Serum proteins in horses with atypical myopathy compared with healthy control horses

Equine atypical myopathy is an often fatal rhabdomyolysis of grazing horses. It is caused by eating seeds or seedlings of the sycamore maple, whose protoxins are converted into metabolites that block mitochondrial fatty acid oxidation in muscle. Serum from affected horses admitted to a veterinary hospital was compared with serum from healthy horses sampled in the field, using label-free mass spectrometry.

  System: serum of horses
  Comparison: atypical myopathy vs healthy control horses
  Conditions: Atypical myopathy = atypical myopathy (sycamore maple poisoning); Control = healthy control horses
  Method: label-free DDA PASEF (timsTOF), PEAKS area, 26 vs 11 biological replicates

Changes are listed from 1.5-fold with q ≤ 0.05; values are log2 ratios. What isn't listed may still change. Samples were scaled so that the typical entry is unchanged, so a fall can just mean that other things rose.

Of 24 proteins tested, 10 were higher and 9 lower in “Atypical myopathy” than in “Control”.

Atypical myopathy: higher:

| id | name | log2 ratio | q |
| --- | --- | --- | --- |
| CA3 | Carbonic anhydrase 3 | +5.9 | 8e-11 |
| XP_001502572.1 | creatine kinase M-type | +4.4 | 3e-08 |
| AEH58405.1 | malate dehydrogenase cytoplasmic-like protein | +3.3 | 4e-10 |
| XP_001499834.4 | lipopolysaccharide-binding protein | +2.5 | 3e-07 |
| AEH58612.1 | L-lactate dehydrogenase B chain-like protein | +2.2 | 0.01 |
| XP_023496680.1 | C-reactive protein isoform X2 | +1.7 | 0.03 |
| XP_023501084.1 | peroxiredoxin-2 isoform X2 | +1.5 | 0.0009 |
| XP_023497963.1 | von Willebrand factor isoform X1 | +1.3 | 0.03 |
| XP_001502503.1 | apolipoprotein A-IV | +1.2 | 2e-07 |
| XP_005608775.1 | platelet factor 4 isoform X2 | +0.7 | 0.04 |

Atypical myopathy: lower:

| id | name | log2 ratio | q |
| --- | --- | --- | --- |
| XP_023498127.1 | retinol-binding protein 4 isoform X1 | -2.1 | 4e-09 |
| XP_014587105.2 | inter-alpha-trypsin inhibitor heavy chain H3 | -1.7 | 4e-05 |
| XP_014588282.1 | fetuin-B | -1.6 | 1e-05 |
| XP_001492706.1 | properdin | -1.4 | 5e-05 |
| XP_005597710.1 | alpha-2-antiplasmin | -1.4 | 1e-05 |
| XP_001504173.4 | vitronectin | -1.2 | 2e-05 |
| XP_001499389.1 | kininogen-1 isoform X2 | -1.2 | 4e-06 |
| XP_001916967.1 | inter-alpha-trypsin inhibitor heavy chain H2 | -1.1 | 3e-06 |
| XP_023479252.1 | histidine-rich glycoprotein | -0.9 | 3e-06 |

Among the proteins most raised in affected horses are abundant cytosolic muscle enzymes: carbonic anhydrase 3, muscle creatine kinase, cytoplasmic malate dehydrogenase and lactate dehydrogenase B. They most likely leak from damaged muscle fibres into the blood. Acute-phase proteins such as lipopolysaccharide-binding protein and C-reactive protein rise, while negative acute-phase and liver-made proteins such as retinol-binding protein 4, fetuin-B and inter-alpha-trypsin inhibitor chains fall. Only proteins that passed the original significance filter were available, so the list is preselected, and the raised peroxiredoxin-2 could partly come from red-cell lysis.